Title: Oryza sativa Os02g0824700 – V-type proton ATPase subunit F

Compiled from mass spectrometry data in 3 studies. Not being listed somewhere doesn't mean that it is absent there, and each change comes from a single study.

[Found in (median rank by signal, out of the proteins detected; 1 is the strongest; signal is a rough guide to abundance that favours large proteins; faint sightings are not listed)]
- shoot	rank 2000 of 4300 (1 study)
- seed	rank 2400 of 6000 (1 study)
- leaf	rank 3400 of 7000 (2 studies, 3300 to 3400)
- shoot (Oryza sativa with Rhizoctonia solani)	rank 2800 of 4300 (1 study)

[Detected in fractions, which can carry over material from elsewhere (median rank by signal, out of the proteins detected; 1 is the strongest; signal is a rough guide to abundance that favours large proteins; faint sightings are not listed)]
- shoot, extracellular vesicles (Oryza sativa with Rhizoctonia solani)	rank 880 of 3300 (1 study)
- shoot, extracellular vesicles	rank 1100 of 3900 (1 study)